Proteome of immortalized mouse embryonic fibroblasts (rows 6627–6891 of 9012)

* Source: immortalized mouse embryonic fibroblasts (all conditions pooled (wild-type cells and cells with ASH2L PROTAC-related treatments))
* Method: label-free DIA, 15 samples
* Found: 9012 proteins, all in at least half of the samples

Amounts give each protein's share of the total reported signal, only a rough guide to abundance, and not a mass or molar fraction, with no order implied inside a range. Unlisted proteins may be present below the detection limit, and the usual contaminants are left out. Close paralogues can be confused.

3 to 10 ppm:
Abl1 (Tyrosine-protein kinase ABL1) [P00520]; Ak4 (Adenylate kinase 4, mitochondrial) [Q9WUR9]; Alkbh1 (Nucleic acid dioxygenase ALKBH1) [P0CB42]; Alkbh7 (Alpha-ketoglutarate-dependent dioxygenase alkB homolog 7, mitochondrial) [Q9D6Z0]; Anapc10 (Anaphase-promoting complex subunit 10) [Q8K2H6]; Anapc11 (Anaphase-promoting complex subunit 11) [Q9CPX9]; Ap1ar (AP1AR) [E9PYF7]; Ap1g2 (AP-1 complex subunit gamma-like 2) [O88512]; Ap4s1 (AP-4 complex subunit sigma-1) [Q9WVL1]; Apex2 (DNA-(apurinic or apyrimidinic site) endonuclease 2) [Q68G58]; Arhgap18 (Rho GTPase-activating protein 18) [Q8K0Q5]; Arhgef6 (Rho guanine nucleotide exchange factor 6) [Q8K4I3]; Arl5a (ADP-ribosylation factor-like protein 5A) [Q80ZU0]; Arl6ip6 (ADP-ribosylation factor-like protein 6-interacting protein 6) [Q8BH07]; Armc9 (LisH domain-containing protein ARMC9) [Q9D2I5]; Arvcf (Splicing regulator ARVCF) [P98203]; Asxl2 (Putative Polycomb group protein ASXL2) [Q8BZ32]; Atg9a (Autophagy-related protein 9A) [Q68FE2]; Atn1 (Atrophin-1) [O35126]; Atp1a4 (Sodium/potassium-transporting ATPase subunit alpha-4) [Q9WV27].
Bnip3 (BCL2/adenovirus E1B 19 kDa protein-interacting protein 3) [O55003]; Btbd10 (BTB/POZ domain-containing protein 10) [Q80X66]; Btd (Biotinidase) [Q8CIF4]; Cacna1a (Voltage-dependent P/Q-type calcium channel subunit alpha-1A) [P97445]; Calhm2 (Calcium homeostasis modulator protein 2) [Q8VEC4]; Cap2 (Adenylyl cyclase-associated protein 2) [Q9CYT6]; Castor2 (Cytosolic arginine sensor for mTORC1 subunit 2) [Q8CAB8]; Ccdc97 (Coiled-coil domain-containing protein 97) [Q9DBT3]; Ccnc (Cyclin-C) [Q62447]; Ccnq (Cyclin-Q) [Q8QZR8]; Cd80 (T-lymphocyte activation antigen CD80) [Q00609]; Cdan1 (Codanin-1) [Q8CC12]; Cdc42ep2 (Cdc42 effector protein 2) [Q8JZX9]; Cdc42ep4 (Cdc42 effector protein 4) [Q9JM96]; Cdh17 (Cadherin-17) [Q9R100]; Cenph (Centromere protein H) [Q9QYM8]; Cep250 (Centrosome-associated protein CEP250) [Q60952]; Cfap410 (Cilia- and flagella-associated protein 410) [Q8C6G1]; Chmp4c (Charged multivesicular body protein 4c) [Q9D7F7]; Chtf18 (Chromosome transmission fidelity protein 18 homolog) [Q8BIW9].
Ciao3 (Cytosolic iron-sulfur assembly component 3) [Q7TMW6]; Clcn7 (H(+)/Cl(-) exchange transporter 7) [O70496]; Clip3 (CAP-Gly domain-containing linker protein 3) [B9EHT4]; Cntnap1 (Contactin-associated protein 1) [O54991]; Col16a1 (Collagen alpha-1(XVI) chain) [Q8BLX7]; Cop1 (E3 ubiquitin-protein ligase COP1) [Q9R1A8]; Coprs (Coordinator of PRMT5 and differentiation stimulator) [Q9CQ13]; Cox20 (Cytochrome c oxidase assembly protein COX20, mitochondrial) [Q9D7J4]; Cpeb4 (Cytoplasmic polyadenylation element-binding protein 4) [Q7TN98]; Cry2 (Cryptochrome-2) [Q9R194]; Csnk1g1 (Casein kinase I isoform gamma-1) [Q8BTH8]; Cuedc1 (CUE domain-containing protein 1) [Q8R3V6]; Cxxc1 (CXXC-type zinc finger protein 1) [Q9CWW7]; Dcaf17 (DDB1- and CUL4-associated factor 17) [Q3TUL7]; Dlg4 (Disks large homolog 4) [Q62108]; Dnajb14 (DnaJ homolog subfamily B member 14) [Q149L6]; Dnmbp (Dynamin-binding protein) [Q6TXD4]; Dolpp1 (Dolichyldiphosphatase 1) [Q9JMF7]; Dtl (Denticleless protein homolog) [Q3TLR7]; Dus2 (tRNA-dihydrouridine(20) synthase [NAD(P)+]-like) [Q9D7B1].
Dync2i2 (Cytoplasmic dynein 2 intermediate chain 2) [Q5U4F6]; Eef2kmt (Protein-lysine N-methyltransferase EEF2KMT) [Q3UZW7]; Eif2ak3 (Eukaryotic translation initiation factor 2-alpha kinase 3) [Q9Z2B5]; Elovl6 (Very long chain fatty acid elongase 6) [Q920L5]; Eml3 (Echinoderm microtubule-associated protein-like 3) [Q8VC03]; Epha4 (Ephrin type-A receptor 4) [Q03137]; Etfrf1 (Electron transfer flavoprotein regulatory factor 1) [Q91V16]; Fanci (Fanconi anemia group I protein homolog) [Q8K368]; Fbxl6 (F-box/LRR-repeat protein 6) [Q9QXW0]; Fosl1 (Fos-related antigen 1) [P48755]; Foxp4 (Forkhead box protein P4) [Q9DBY0]; Fzd5 (Frizzled-5) [Q9EQD0]; Galns (N-acetylgalactosamine-6-sulfatase) [Q571E4]; Gba2 (Non-lysosomal glucosylceramidase) [Q69ZF3]; Ghdc (GH3 domain-containing protein) [Q99J23]; Gins1 (DNA replication complex GINS protein PSF1) [Q9CZ15]; Glt8d2 (Glycosyltransferase 8 domain-containing protein 2) [Q640P4]; Gtf2h3 (General transcription factor IIH subunit 3) [Q8VD76]; Habp4 (Intracellular hyaluronan-binding protein 4) [Q9JKS5]; Hace1 (E3 ubiquitin-protein ligase HACE1) [Q3U0D9].
Hdac8 (Histone deacetylase 8) [Q8VH37]; Hmces (Abasic site processing protein HMCES) [Q8R1M0]; Hmg20b (SWI/SNF-related matrix-associated actin-dependent regulator of chromatin subfamily E member 1-related) [Q9Z104]; Hps3 (BLOC-2 complex member HPS3) [Q91VB4]; Hps6 (BLOC-2 complex member HPS6) [Q8BLY7]; Hykk (Hydroxylysine kinase) [Q5U5V2]; Ifngr1 (Interferon gamma receptor 1) [P15261]; Impa2 (Inositol monophosphatase 2) [Q91UZ5]; Ints8 (Integrator complex subunit 8) [Q80V86]; Kctd1 (BTB/POZ domain-containing protein KCTD1) [Q5M956]; Kctd9 (BTB/POZ domain-containing protein KCTD9) [Q80UN1]; Kyat1 (Kynurenine--oxoglutarate transaminase 1) [Q8BTY1]; Lrrc45 (Leucine-rich repeat-containing protein 45) [Q8CIM1]; Lrrc49 (Leucine-rich repeat-containing protein 49) [Q91YK0]; Maf1 (Repressor of RNA polymerase III transcription MAF1 homolog) [Q9D0U6]; Man2a2 (Alpha-mannosidase 2x) [Q8BRK9]; Med19 (Mediator of RNA polymerase II transcription subunit 19) [Q8C1S0]; Mettl18 (Histidine protein methyltransferase 1 homolog) [Q9CZ09]; Mettl25 (Probable methyltransferase-like protein 25) [Q6NXH8]; Mier1 (Mesoderm induction early response protein 1) [Q5UAK0].
Mllt10 (Protein AF-10) [O54826]; Mmadhc (Cobalamin trafficking protein CblD) [Q99LS1]; Mmp23 (Matrix metalloproteinase-23) [O88676]; Mpv17l2 (Mpv17-like protein 2) [Q8VIK2]; Mtg1 (Mitochondrial ribosome-associated GTPase 1) [Q8R2R6]; Mtx3 (Metaxin) [D3YTP3]; Myorg (Myogenesis-regulating glycosidase) [Q69ZQ1]; Nabp2 (SOSS complex subunit B1) [Q8R2Y9]; Nars2 (Asparaginyl-tRNA synthetase) [Q8BGV0]; Ncoa3 (Nuclear receptor coactivator 3) [O09000]; Ndor1 (NADPH-dependent diflavin oxidoreductase 1) [A2AI05]; Ndufaf3 (NADH dehydrogenase [ubiquinone] 1 alpha subcomplex assembly factor 3) [Q9JKL4]; Nectin3 (Nectin-3) [Q9JLB9]; Nme6 (Nucleoside diphosphate kinase 6) [O88425]; Npr2 (Atrial natriuretic peptide receptor 2) [Q6VVW5]; Nt5dc1 (5'-nucleotidase domain-containing protein 1) [Q8C5P5]; Nudt7 (Peroxisomal coenzyme A diphosphatase NUDT7) [Q99P30]; Nufip1 (FMR1-interacting protein NUFIP1) [Q9QXX8]; Nusap1 (Nucleolar and spindle-associated protein 1) [Q9ERH4]; Ormdl1 (ORM1-like protein 1) [Q921I0].
Ormdl2 (ORM1-like protein 2) [Q9CQZ0]; P2rx4 (P2X purinoceptor 4) [Q9JJX6]; P33monox (Putative monooxygenase p33MONOX) [Q9DBN4]; P4htm (Transmembrane prolyl 4-hydroxylase) [Q8BG58]; Pald1 (Paladin) [P70261]; Paox (Peroxisomal N(1)-acetyl-spermine/spermidine oxidase) [Q8C0L6]; Pars2 (Probable proline--tRNA ligase, mitochondrial) [Q8CFI5]; Pask (PAS domain-containing serine/threonine-protein kinase) [Q8CEE6]; Pcmtd1 (Protein-L-isoaspartate O-methyltransferase domain-containing protein 1) [P59913]; Pdgfd (Platelet-derived growth factor D) [Q925I7]; Pex12 (Peroxisome assembly protein 12) [Q8VC48]; Phospho2 (Pyridoxal phosphate phosphatase PHOSPHO2) [Q9D9M5]; Plekhg2 (Pleckstrin homology domain-containing family G member 2) [Q6KAU7]; Pomt2 (Protein O-mannosyl-transferase 2) [Q8BGQ4]; Pou2f1 (POU domain, class 2, transcription factor 1) [P25425]; Prkx (cAMP-dependent protein kinase catalytic subunit PRKX) [Q922R0]; Psen2 (Presenilin-2) [Q61144]; Pstpip2 (Proline-serine-threonine phosphatase-interacting protein 2) [Q99M15]; Pyroxd1 (Pyridine nucleotide-disulfide oxidoreductase domain-containing protein 1) [Q3TMV7]; Q80X32 (UPF0461 protein C5orf24 homolog).
Rab11fip3 (Rab11 family-interacting protein 3) [Q8CHD8]; Rad1 (Cell cycle checkpoint protein RAD1) [Q9QWZ1]; Rad51ap1 (RAD51-associated protein 1) [Q8C551]; Rassf5 (Ras association domain-containing protein 5) [Q5EBH1]; Rbm4 (RNA-binding protein 4) [Q8C7Q4]; Rbmx2 (RNA-binding motif protein, X-linked 2) [Q8R0F5]; Rcor2 (REST corepressor 2) [Q8C796]; Rel (Proto-oncogene c-Rel) [P15307]; Rgs3 (Regulator of G-protein signaling 3) [Q9DC04]; Ric8b (Chaperone Ric-8B) [Q80XE1]; Ripor2 (Rho family-interacting cell polarization regulator 2) [Q80U16]; Rnf121 (E3 ubiquitin ligase Rnf121) [Q8R1Z9]; Ror2 (Tyrosine-protein kinase transmembrane receptor ROR2) [Q9Z138]; Rsbn1l (Round spermatid basic protein 1-like) [D3Z0K6]; Rspo2 (R-spondin-2) [Q8BFU0]; Selenos (Selenoprotein S) [Q9BCZ4]; Sema3c (Semaphorin-3C) [Q62181]; Serpinb8 (Serpin B8) [O08800]; Sgo2a (Shugoshin 2A) [Q7TSY8]; Sirt6 (NAD-dependent protein deacylase sirtuin-6) [P59941].
Slc19a1 (Reduced folate transporter) [P41438]; Slc24a3 (Sodium/potassium/calcium exchanger 3) [Q99PD7]; Slc25a25 (Mitochondrial adenyl nucleotide antiporter SLC25A25) [A2ASZ8]; Slc39a10 (Zinc transporter ZIP10) [Q6P5F6]; Slc49a4 (Solute carrier family 49 member 4) [Q8BFQ6]; Smarca2 (SWI/SNF-related matrix-associated actin-dependent regulator of chromatin subfamily A member 2) [Q6DIC0]; Snip1 (Smad nuclear-interacting protein 1) [Q8BIZ6]; Spdl1 (Protein Spindly) [Q923A2]; Sppl2b (Signal peptide peptidase-like 2B) [Q3TD49]; Stk16 (Serine/threonine-protein kinase 16) [O88697]; Sulf2 (Extracellular sulfatase Sulf-2) [Q8CFG0]; Suox (Sulfite oxidase, mitochondrial) [Q8R086]; Szt2 (KICSTOR complex protein SZT2) [A2A9C3]; Taf7 (Transcription initiation factor TFIID subunit 7) [Q9R1C0]; Tasor (Protein TASOR) [Q69ZR9]; Tasor2 (Protein TASOR 2) [Q5DTT3]; Tbc1d4 (TBC1 domain family member 4) [Q8BYJ6]; Tbx18 (T-box transcription factor TBX18) [Q9EPZ6]; Tdg (G/T mismatch-specific thymine DNA glycosylase) [P56581]; Tdp1 (Tyrosyl-DNA phosphodiesterase 1) [Q8BJ37].
Tefm (Transcription elongation factor, mitochondrial) [Q5SSK3]; Tent2 (Poly(A) RNA polymerase GLD2) [Q91YI6]; Tex30 (Testis-expressed protein 30) [Q3TUU5]; Tgfb2 (Transforming growth factor beta-2 proprotein) [P27090]; Thtpa (Thiamine-triphosphatase) [Q8JZL3]; Tlk1 (Serine/threonine-protein kinase tousled-like 1) [Q8C0V0]; Tmem192 (Transmembrane protein 192) [Q9CXT7]; Tmem223 (Transmembrane protein 223) [Q9CQE2]; Tmem237 (Transmembrane protein 237) [Q3V0J1]; Tnfaip3 (Tumor necrosis factor alpha-induced protein 3) [Q60769]; Tomm6 (Mitochondrial import receptor subunit TOM6 homolog) [Q9CQN3]; Tor4a (Torsin-4A) [Q8BH02]; Traf3ip1 (TRAF3-interacting protein 1) [Q149C2]; Trim65 (E3 ubiquitin-protein ligase TRIM65) [Q8BFW4]; Tspan14 (Tetraspanin-14) [Q8QZY6]; Ttc12 (Tetratricopeptide repeat protein 12) [Q8BW49]; Ttc19 (Tetratricopeptide repeat protein 19, mitochondrial) [Q8CC21]; Ttc8 (Tetratricopeptide repeat protein 8) [Q8VD72]; Tti2 (TELO2-interacting protein 2) [Q8BGV4]; Tut1 (Speckle targeted PIP5K1A-regulated poly(A) polymerase) [Q8R3F9].
Txnip (Thioredoxin-interacting protein) [Q8BG60]; Ubiad1 (UbiA prenyltransferase domain-containing protein 1) [Q9DC60]; Ugcg (Ceramide glucosyltransferase) [O88693]; Ulk3 (Serine/threonine-protein kinase ULK3) [Q3U3Q1]; Unk (RING finger protein unkempt homolog) [Q8BL48]; Uqcc3 (Ubiquinol-cytochrome-c reductase complex assembly factor 3) [Q8K2T4]; Vps13b (Intermembrane lipid transfer protein VPS13B) [Q80TY5]; Wdsub1 (WD repeat, SAM and U-box domain-containing protein 1) [Q9D0I6]; Zcchc2 (Zinc finger CCHC domain-containing protein 2) [Q69ZB8]; Zfand1 (AN1-type zinc finger protein 1) [Q8BFR6]; Zfand2b (AN1-type zinc finger protein 2B) [Q91X58]; Zfp317 (Zinc finger protein 317) [Q8C0Q5]; Zfp36l1 (mRNA decay activator protein ZFP36L1) [P23950]; Zfp384 (Zinc finger protein 384) [E9Q1A5]; Zfp970 (OTTMUSG00000016588 protein) [Q08BU3]; Zfx (Zinc finger X-chromosomal protein) [P17012]; Zgpat (Zinc finger CCCH-type with G patch domain-containing protein) [Q8VDM1]; Zkscan3 (Zinc finger protein with KRAB and SCAN domains 3) [Q91VW9]; Znf143 (Zinc finger protein 143) [O70230]; Znf280c (Zinc finger protein 280C) [Q6P3Y5].
Znf687 (Zinc finger protein 687) [Q9D2D7]; Znf865 (Zinc finger protein 865) [Q3U3I9]; Znhit2 (Zinc finger HIT domain-containing protein 2) [Q9QY66].

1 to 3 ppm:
Adprm (Manganese-dependent ADP-ribose/CDP-alcohol diphosphatase) [Q99KS6]; Adss1 (Adenylosuccinate synthetase isozyme 1) [P28650]; Bud13 (BUD13 homolog) [Q8R149]; Cdc20 (Cell division cycle protein 20 homolog) [Q9JJ66]; Cfap298 (Cilia- and flagella-associated protein 298) [Q8BL95]; Cfap300 (Cilia- and flagella-associated protein 300) [Q8CC70]; Cnst (Consortin) [Q8CBC4]; Coq5 (2-methoxy-6-polyprenyl-1,4-benzoquinol methylase, mitochondrial) [Q9CXI0]; Dhrsx (Polyprenol dehydrogenase) [A0ABJ3HKQ2]; Dnmt3a (DNA (cytosine-5)-methyltransferase 3A) [O88508]; Gli2 (Zinc finger protein GLI2) [Q0VGT2]; Hcfc2 (Host cell factor 2) [Q9D968]; Hif1an (Hypoxia-inducible factor 1-alpha inhibitor) [Q8BLR9]; Hirip3 (HIRA-interacting protein 3) [Q8BLH7]; Kif3c (Kinesin-like protein KIF3C) [O35066]; Mcee (Methylmalonyl-CoA epimerase, mitochondrial) [Q9D1I5]; Med30 (Mediator of RNA polymerase II transcription subunit 30) [Q9CQI9]; Mfsd5 (Molybdate-anion transporter) [Q921Y4]; Naa80 (N-alpha-acetyltransferase 80) [Q9R123]; Naf1 (H/ACA ribonucleoprotein complex non-core subunit NAF1) [Q3UMQ8]; Nipa1 (Magnesium transporter NIPA1) [Q8BHK1].
Pacs2 (Phosphofurin acidic cluster sorting protein 2) [Q3V3Q7]; Paip2b (Polyadenylate-binding protein-interacting protein 2B) [Q91W45]; Pak5 (Serine/threonine-protein kinase PAK 5) [Q8C015]; Pigm (GPI alpha-1,4-mannosyltransferase I, catalytic subunit) [Q8C2R7]; Pitpnc1 (Cytoplasmic phosphatidylinositol transfer protein 1) [Q8K4R4]; Rapgef6 (Rap guanine nucleotide exchange factor (GEF) 6) [Q5NCJ0]; Rftn2 (Raftlin-2) [Q8CHX7]; Sdhaf1 (Succinate dehydrogenase assembly factor 1, mitochondrial) [Q3U276]; Sema3f (Semaphorin-3F) [O88632]; Slc8a1 (Sodium/calcium exchanger 1) [P70414]; Spata6 (Spermatogenesis-associated protein 6) [Q3U6K5]; Svep1 (Sushi, von Willebrand factor type A, EGF and pentraxin domain-containing protein 1) [A2AVA0]; Tbp (TATA-box-binding protein) [P29037]; Tedc1 (Tubulin epsilon and delta complex protein 1) [Q3UK37]; Thbs2 (Thrombospondin-2) [Q03350]; Ticam1 (TIR domain-containing adapter molecule 1) [Q80UF7]; Tpk1 (Thiamine pyrophosphokinase 1) [Q9R0M5]; Trim24 (Transcription intermediary factor 1-alpha) [Q64127]; Tstd2 (Thiosulfate sulfurtransferase/rhodanese-like domain-containing protein 2) [Q3U269]; Usp3 (Ubiquitin carboxyl-terminal hydrolase 3) [Q91W36]; Uxt (Protein UXT) [Q9WTZ0].